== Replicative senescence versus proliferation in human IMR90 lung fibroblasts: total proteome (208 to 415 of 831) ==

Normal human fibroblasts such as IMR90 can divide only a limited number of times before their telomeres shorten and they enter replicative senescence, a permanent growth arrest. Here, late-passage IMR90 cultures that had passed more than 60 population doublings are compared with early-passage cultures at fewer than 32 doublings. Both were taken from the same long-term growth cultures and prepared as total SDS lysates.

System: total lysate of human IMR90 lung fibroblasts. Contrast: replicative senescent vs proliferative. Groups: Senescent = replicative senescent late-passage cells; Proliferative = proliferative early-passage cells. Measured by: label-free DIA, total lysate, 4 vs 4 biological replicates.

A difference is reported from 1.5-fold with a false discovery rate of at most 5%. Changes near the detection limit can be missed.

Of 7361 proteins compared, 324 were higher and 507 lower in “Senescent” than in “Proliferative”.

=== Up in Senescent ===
gene name,name,factor,consistent replicates
MYLK,"Myosin light chain kinase, smooth muscle",1.9-fold,4/4
IRAK2,Interleukin-1 receptor-associated kinase-like 2,1.9-fold,3/3
EPB41L1,Band 4.1-like protein 1,1.9-fold,4/4
AHNAK2,Protein AHNAK2,1.9-fold,4/4
CASS4,Cas scaffolding protein family member 4,1.9-fold,4/4
ITGB3,Integrin beta-3,1.9-fold,4/4
SLC67A1,Solute carrier family 67 member A1,1.9-fold,4/4
AMPD3,AMP deaminase 3,1.9-fold,4/4
FAM162A,Protein FAM162A,1.9-fold,4/4
SVIL,Supervillin,1.9-fold,4/4
ALDH2,"Aldehyde dehydrogenase, mitochondrial",1.9-fold,4/4
FAP,Prolyl endopeptidase FAP,1.9-fold,4/4
CRABP2,Cellular retinoic acid-binding protein 2,1.9-fold,4/4
STARD5,StAR-related lipid transfer protein 5,1.9-fold,4/4
OPLAH,5-oxoprolinase,1.9-fold,4/4
NDRG1,Protein NDRG1,1.9-fold,4/4
TBXAS1,Thromboxane-A synthase,1.9-fold,4/4
TSPAN10,Tetraspanin-10,1.9-fold,4/4
ARHGEF28,Rho guanine nucleotide exchange factor 28,1.8-fold,4/4
PTPRM,Receptor-type tyrosine-protein phosphatase mu,1.8-fold,4/4
CTSZ,Cathepsin Z,1.8-fold,4/4
PSD3,PH and SEC7 domain-containing protein 3,1.8-fold,4/4
SPATA20,Spermatogenesis-associated protein 20,1.8-fold,4/4
HLA-B,"HLA class I histocompatibility antigen, B alpha chain",1.8-fold,4/4
ASAH1,Acid ceramidase,1.8-fold,4/4
ASS1,Argininosuccinate synthase,1.8-fold,4/4
FAN1,Fanconi-associated nuclease 1,1.8-fold,2/2
TMEM184C,Transmembrane protein 184C,1.8-fold,4/4
TPCN1,Two pore channel protein 1,1.8-fold,4/4
PLBD2,Putative phospholipase B-like 2,1.8-fold,4/4
MMP2,72 kDa type IV collagenase,1.8-fold,4/4
RRM2B,Ribonucleoside-diphosphate reductase subunit M2 B,1.8-fold,4/4
DGLUCY,"D-glutamate cyclase, mitochondrial",1.8-fold,4/4
HIGD1A,"HIG1 domain family member 1A, mitochondrial",1.8-fold,4/4
ETFDH,"Electron transfer flavoprotein-ubiquinone oxidoreductase, mitochondrial",1.8-fold,4/4
DNASE1L1,Deoxyribonuclease-1-like 1,1.8-fold,4/4
CCND3,G1/S-specific cyclin-D3,1.8-fold,4/4
PALM2AKAP2,PALM2-AKAP2 fusion protein,1.8-fold,4/4
ANXA4,Annexin A4,1.8-fold,4/4
LPIN2,Phosphatidate phosphatase LPIN2,1.8-fold,4/4
PGM5,Phosphoglucomutase-like protein 5,1.8-fold,4/4
TNFSF4,Tumor necrosis factor ligand superfamily member 4,1.8-fold,4/4
CTSB,Cathepsin B,1.8-fold,4/4
FGGY,FGGY carbohydrate kinase domain-containing protein,1.8-fold,4/4
FDXR,"NADPH:adrenodoxin oxidoreductase, mitochondrial",1.8-fold,4/4
AIG1,Androgen-induced gene 1 protein,1.8-fold,4/4
NCAM2,Neural cell adhesion molecule 2,1.8-fold,4/4
SDHC,"Succinate dehydrogenase cytochrome b560 subunit, mitochondrial",1.8-fold,4/4
SEMA3C,Semaphorin-3C,1.8-fold,4/4
SYNPO,Synaptopodin,1.8-fold,4/4
IGFBP7,Insulin-like growth factor-binding protein 7,1.8-fold,4/4
FN3K,Fructosamine-3-kinase,1.8-fold,4/4
DOK1,Docking protein 1,1.8-fold,4/4
TNFRSF21,Tumor necrosis factor receptor superfamily member 21,1.8-fold,4/4
PARD6G,Partitioning defective 6 homolog gamma,1.8-fold,4/4
ANPEP,Aminopeptidase N,1.8-fold,4/4
LGALS3,Galectin-3,1.8-fold,4/4
BBS7,BBSome complex member BBS7,1.8-fold,4/4
TGFBI,Transforming growth factor-beta-induced protein ig-h3,1.8-fold,4/4
CYFIP2,Cytoplasmic FMR1-interacting protein 2,1.7-fold,4/4
SELENBP1,Methanethiol oxidase,1.7-fold,4/4
ERMP1,Endoplasmic reticulum metallopeptidase 1,1.7-fold,4/4
ALDH1L2,Mitochondrial 10-formyltetrahydrofolate dehydrogenase,1.7-fold,4/4
HINT3,Adenosine 5'-monophosphoramidase HINT3,1.7-fold,4/4
TMEM175,Endosomal/lysosomal proton channel TMEM175,1.7-fold,4/4
KCNMA1,Calcium-activated potassium channel subunit alpha-1,1.7-fold,4/4
DPP7,Dipeptidyl peptidase 2,1.7-fold,4/4
ITPRID2,Protein ITPRID2,1.7-fold,4/4
C6orf136,Uncharacterized protein C6orf136,1.7-fold,4/4
STS,Steryl-sulfatase,1.7-fold,4/4
ADA,Adenosine deaminase,1.7-fold,4/4
EPHX4,Epoxide hydrolase 4,1.7-fold,4/4
FUCA1,Tissue alpha-L-fucosidase,1.7-fold,4/4
CYP27A1,"Sterol 26-hydroxylase, mitochondrial",1.7-fold,4/4
FECH,"Ferrochelatase, mitochondrial",1.7-fold,4/4
SLC25A20,Mitochondrial carnitine/acylcarnitine carrier protein,1.7-fold,4/4
ARSA,Arylsulfatase A,1.7-fold,4/4
HTATIP2,Protein HTATIP2,1.7-fold,4/4
HSPA4L,Heat shock 70 kDa protein 4L,1.7-fold,4/4
ACAD11,Acyl-CoA dehydrogenase family member 11,1.7-fold,4/4
ORAI2,Protein orai-2,1.7-fold,2/2
SPON2,Spondin-2,1.7-fold,4/4
SAMD9,Sterile alpha motif domain-containing protein 9,1.7-fold,4/4
MVP,Major vault protein,1.7-fold,4/4
MRGPRF,Mas-related G-protein coupled receptor member F,1.7-fold,4/4
TMLHE,"Trimethyllysine dioxygenase, mitochondrial",1.7-fold,4/4
ABHD6,Monoacylglycerol lipase ABHD6,1.7-fold,4/4
APOL2,Apolipoprotein L2,1.7-fold,4/4
PAG1,Phosphoprotein associated with glycosphingolipid-enriched microdomains 1,1.7-fold,4/4
TRIM22,E3 ubiquitin-protein ligase TRIM22,1.7-fold,4/4
EEA1,Early endosome antigen 1,1.7-fold,4/4
TMEM119,Transmembrane protein 119,1.7-fold,4/4
HPCAL1,Hippocalcin-like protein 1,1.7-fold,4/4
JMY,Junction-mediating and -regulatory protein,1.7-fold,4/4
COL6A1,Collagen alpha-1(VI) chain,1.7-fold,4/4
PCYOX1,Prenylcysteine oxidase 1,1.7-fold,4/4
GRAMD4,GRAM domain-containing protein 4,1.7-fold,4/4
NLRX1,NLR family member X1,1.7-fold,4/4
GPC6,Glypican-6,1.7-fold,4/4
CHCHD6,MICOS complex subunit MIC25,1.7-fold,4/4
PEX11B,Peroxisomal membrane protein 11B,1.7-fold,4/4
DCN,Decorin,1.7-fold,4/4
HGSNAT,Heparan-alpha-glucosaminide N-acetyltransferase,1.7-fold,4/4
DHRS1,Dehydrogenase/reductase SDR family member 1,1.6-fold,4/4

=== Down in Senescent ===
gene,protein,factor,consistent replicates
KIF23,Kinesin-like protein,2.5-fold,4/4
FANCI,Fanconi anemia group I protein,2.4-fold,4/4
FOXC2,Forkhead box protein C2,2.4-fold,3/3
MCM4,DNA replication licensing factor MCM4,2.4-fold,4/4
DIAPH3,Protein diaphanous homolog 3,2.4-fold,4/4
GINS1,DNA replication complex GINS protein PSF1,2.4-fold,4/4
POLA1,DNA polymerase alpha catalytic subunit,2.4-fold,4/4
GINS4,DNA replication complex GINS protein SLD5,2.4-fold,4/4
APOBEC3B,DNA dC->dU-editing enzyme APOBEC-3B,2.4-fold,4/4
MCM3,DNA replication licensing factor MCM3,2.4-fold,4/4
ADARB1,Double-stranded RNA-specific editase 1,2.4-fold,4/4
CHEK1,Serine/threonine-protein kinase Chk1,2.4-fold,4/4
CRISPLD2,Cysteine-rich secretory protein LCCL domain-containing 2,2.4-fold,4/4
SLC7A14,Solute carrier family 7 member 14,2.4-fold,4/4
A0A0U1RQM0,PCNA-associated factor,2.4-fold,3/3
SPC25,Kinetochore protein Spc25,2.4-fold,4/4
WDHD1,WD repeat and HMG-box DNA-binding protein 1,2.3-fold,4/4
CCNB1,G2/mitotic-specific cyclin-B1,2.3-fold,4/4
INCENP,Inner centromere protein,2.3-fold,3/3
PPP1R13L,RelA-associated inhibitor,2.3-fold,4/4
KIF15,Kinesin-like protein KIF15,2.3-fold,4/4
SLC6A6,Transporter,2.3-fold,4/4
PRR11,Proline-rich protein 11,2.3-fold,2/2
ANLN,Anillin,2.3-fold,4/4
PCDHGB7,Protocadherin gamma-B7,2.3-fold,3/3
H1-3,Histone H1.3,2.3-fold,4/4
KIF2C,Kinesin-like protein KIF2C,2.3-fold,4/4
POLE,DNA polymerase epsilon catalytic subunit A,2.3-fold,4/4
CHTF18,Chromosome transmission fidelity protein 18 homolog,2.3-fold,4/4
CKAP2,Cytoskeleton-associated protein 2,2.3-fold,4/4
SPAG5,Sperm-associated antigen 5,2.3-fold,4/4
RFLNB,Refilin-B,2.3-fold,2/2
DSP,Desmoplakin,2.3-fold,4/4
ZBED1,E3 SUMO-protein ligase ZBED1,2.2-fold,4/4
ACOX2,Peroxisomal acyl-coenzyme A oxidase 2,2.2-fold,4/4
NDC80,Kinetochore protein NDC80 homolog,2.2-fold,4/4
DLGAP5,Disks large-associated protein 5,2.2-fold,4/4
TACC3,Transforming acidic coiled-coil containing protein 3,2.2-fold,4/4
MKI67,Proliferation marker protein Ki-67,2.2-fold,4/4
FLRT2,Leucine-rich repeat transmembrane protein FLRT2,2.2-fold,4/4
NUF2,Kinetochore protein Nuf2,2.2-fold,4/4
AXL,Tyrosine-protein kinase receptor UFO,2.2-fold,4/4
PBK,Lymphokine-activated killer T-cell-originated protein kinase,2.2-fold,4/4
ZNF24,Zinc finger protein 24,2.2-fold,4/4
SHCBP1,SHC SH2 domain-binding protein 1,2.2-fold,4/4
DNMT1,DNA (cytosine-5)-methyltransferase 1,2.2-fold,4/4
TOP2A,DNA topoisomerase 2-alpha,2.2-fold,4/4
H1-1,Histone H1.1,2.2-fold,4/4
NCAPD2,Condensin complex subunit 1,2.1-fold,4/4
SMC4,Structural maintenance of chromosomes protein 4,2.1-fold,4/4
TSPYL5,Testis-specific Y-encoded-like protein 5,2.1-fold,4/4
NCAPH,Condensin complex subunit 2,2.1-fold,4/4
POLE2,DNA polymerase epsilon subunit 2,2.1-fold,2/2
POLD1,DNA polymerase delta catalytic subunit,2.1-fold,4/4
PKMYT1,Membrane-associated tyrosine- and threonine-specific cdc2-inhibitory kinase,2.1-fold,3/3
HMGB2,High mobility group protein B2,2.1-fold,4/4
OAS3,2'-5'-oligoadenylate synthase 3,2.1-fold,4/4
NCAPG,Condensin complex subunit 3,2.1-fold,4/4
EEF1AKMT2,EEF1A lysine methyltransferase 2,2.1-fold,3/3
SEMA4C,Semaphorin-4C,2.1-fold,4/4
EED,Polycomb protein EED,2.1-fold,4/4
TMPO,"Lamina-associated polypeptide 2, isoform alpha",2-fold,4/4
H1-10,Histone H1.10,2-fold,4/4
OBI1,ORC ubiquitin ligase 1,2-fold,4/4
RNASEH2A,Ribonuclease H2 subunit A,2-fold,4/4
APCDD1L,Protein APCDD1-like,2-fold,4/4
PRC1,Protein regulator of cytokinesis 1,2-fold,4/4
BUB1B,Mitotic checkpoint serine/threonine-protein kinase BUB1 beta,2-fold,4/4
POLA2,DNA polymerase alpha subunit B,2-fold,4/4
CHRAC1,Chromatin accessibility complex protein 1,2-fold,4/4
SMC2,Structural maintenance of chromosomes protein 2,2-fold,4/4
STMN2,Stathmin-2,2-fold,4/4
CGGBP1,CGG triplet repeat-binding protein 1,2-fold,4/4
CCDC8,Coiled-coil domain containing 8,2-fold,4/4
DTL,Denticleless protein homolog,2-fold,3/3
HAUS2,HAUS augmin-like complex subunit 2,2-fold,4/4
HPDL,4-hydroxyphenylpyruvate dioxygenase-like protein,2-fold,3/3
MET,Hepatocyte growth factor receptor,2-fold,4/4
HMGCS1,"Hydroxymethylglutaryl-CoA synthase, cytoplasmic",2-fold,4/4
HAS2,Hyaluronan synthase 2,2-fold,4/4
KPNA2,Importin subunit alpha-1,2-fold,4/4
ARF1,ADP ribosylation factor 1,2-fold,4/4
RAD51C,DNA repair protein RAD51 homolog 3,2-fold,3/3
MAD2L1,Mitotic spindle assembly checkpoint protein MAD2A,2-fold,4/4
SLC12A7,Solute carrier family 12 member 7,2-fold,4/4
VRK1,Serine/threonine-protein kinase VRK1,2-fold,4/4
CTDSPL2,CTD small phosphatase-like protein 2,2-fold,4/4
FOXP1,Forkhead box protein P1,2-fold,4/4
TDP1,Tyrosyl-DNA phosphodiesterase 1,2-fold,4/4
C9orf78,Splicing factor C9orf78,2-fold,4/4
PLS1,Plastin-1,2-fold,2/2
PARP2,Poly [ADP-ribose] polymerase 2,2-fold,4/4
UBE2S,Ubiquitin-conjugating enzyme E2 S,2-fold,4/4
ARRB2,Beta-arrestin-2,2-fold,2/2
ZBTB40,Zinc finger and BTB domain-containing protein 40,1.9-fold,3/3
PRKRIP1,PRKR-interacting protein 1,1.9-fold,3/3
POLD3,DNA polymerase delta subunit 3,1.9-fold,4/4
KIF14,Kinesin-like protein KIF14,1.9-fold,4/4
HOXA5,Homeobox protein Hox-A5,1.9-fold,4/4
CBX5,Chromobox protein homolog 5,1.9-fold,4/4
NR2F2,COUP transcription factor 2,1.9-fold,4/4
LRP4,Low-density lipoprotein receptor-related protein 4,1.9-fold,4/4
YJU2,Splicing factor YJU2,1.9-fold,4/4
LAPTM4B,Lysosomal-associated transmembrane protein 4B,1.9-fold,4/4